== PUMP1 (Mitochondrial uncoupling protein 1) in Arabidopsis thaliana [O81845] ==

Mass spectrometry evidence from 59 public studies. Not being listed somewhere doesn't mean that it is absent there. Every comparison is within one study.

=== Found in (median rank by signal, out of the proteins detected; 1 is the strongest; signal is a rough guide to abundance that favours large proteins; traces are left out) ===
• cell suspension culture [#380 of 4800 (1 study)]
• cultured cells [#380 of 3500 (3 studies, 320 to 1200)]
• seed [#620 of 7800 (1 study)]
• root [#550 of 5700 (6 studies, 83 to 850)]
• leaf epidermis (Arabidopsis thaliana with Fusarium graminearum) [#510 of 3600 (1 study)]
• leaf epidermis [#530 of 3700 (1 study)]
• seedling (Arabidopsis thaliana with Actinacidiphila cocklensis) [#430 of 2400 (1 study)]
• rosette [#730 of 4600 (2 studies, 560 to 900)]
• leaf trichomes [#360 of 940 (1 study)]
• seedling (Arabidopsis thaliana with Actinacidiphila bryophytorum) [#610 of 2400 (1 study)]
• seedling [#900 of 3800 (19 studies, middle half 790 to 1300)]
• leaf [#850 of 2900 (8 studies, middle half 660 to 1000)]
• whole plant [#1200 of 4600 (5 studies, 590 to 1600)]
• shoot [#1200 of 4400 (5 studies, 130 to 1400)]
• embryo [#930 of 1900 (1 study)]
• dry seed [#1200 of 2800 (1 study)]
• mature pollen [#1700 of 3700 (1 study)]

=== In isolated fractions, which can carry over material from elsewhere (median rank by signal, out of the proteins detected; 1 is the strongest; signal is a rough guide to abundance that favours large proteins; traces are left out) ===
• root, plasma membrane [#99 of 4800 (1 study)]
• pollen, mitochondria [#110 of 880 (1 study)]
• chloroplasts [#280 of 3700 (1 study)]
• seed, polysomes [#380 of 5300 (1 study)]
• inflorescence, nuclei-enriched extract [#600 of 3200 (1 study)]
• leaf, thylakoid membranes [#580 of 2000 (1 study)]
• leaf, cell wall [#680 of 2300 (1 study)]
• seed, monosomes [#1500 of 6300 (1 study)]

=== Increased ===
• imbibed (48 h) vs after-ripened seeds, monosomal fraction [seeds of Arabidopsis thaliana accession Col-0]: 5.5× (n=3)
• lon1-1 mutant vs wild type Col-0 [8-day-old dark-grown seedlings of Arabidopsis thaliana]: 1.6× (n=3)
• var1-1 mutant vs wild type, under cold stress at 12 °C [whole Arabidopsis thaliana plants]: 1.7× (n=3)
• proUBQ10::sfGFP-MfnG (OMY-producing) vs wild type [shoots of 14-day-old Arabidopsis thaliana seedlings grown on MS Gelzan plates]: 1.6× (n=3)
• light-grown vs dark-grown [Arabidopsis thaliana cell suspension cultures]: 1.5× (n=4)

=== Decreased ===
• rve4/6/8 mutant vs wild type, both at ZT12 [rosettes of Arabidopsis thaliana plants]: 1.8× (n=4)
• 72 h white light vs 0 h (etiolated) [whole seedlings of Arabidopsis thaliana Col-0 grown 3 days in the dark]: 1.6× (n=3)
• 96 h white light vs 0 h (etiolated) [whole seedlings of Arabidopsis thaliana Col-0 grown 3 days in the dark]: 1.6× (n=3)

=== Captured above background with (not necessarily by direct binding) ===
• IMTACT affinity-purified vs crude mitochondrial fraction, flower buds [mitochondria from flower buds of Arabidopsis thaliana expressing the IMTACT construct]: 2.6× (n=4)
• FLAG-tagged wild-type HSP70-1 pull-down vs untagged control [anti-FLAG pull-downs from roots of Arabidopsis thaliana fei1fei2 seedlings]: 2.5× (n=6)
• MTF BirA mitochondrial pull-down vs wild-type control pull-down [streptavidin pull-downs of mitochondria from Arabidopsis thaliana root cell cultures]: 2× (n=3)
• SWP73B-YFP pull-down vs YFP-only control [anti-GFP pull-downs from three-week-old Arabidopsis thaliana plants]: 3.1× (n=6)
• SWP73A-YFP pull-down vs YFP-only control [anti-GFP pull-downs from three-week-old Arabidopsis thaliana plants]: 3.3× (n=6)
• SWI3D-YFP pull-down vs YFP-only control [anti-GFP pull-downs from three-week-old Arabidopsis thaliana plants]: 3.8× (n=3)
• TurboID-ROP6 pull-down vs TurboID-YFP alone, both mock-treated [streptavidin pull-downs from 7-day-old Arabidopsis thaliana seedlings expressing TurboID-Venus-ROP6 vs streptavidin pull-downs from 7-day-old Arabidopsis thaliana seedlings expressing TurboID-YFP]: 4.5× (n=3)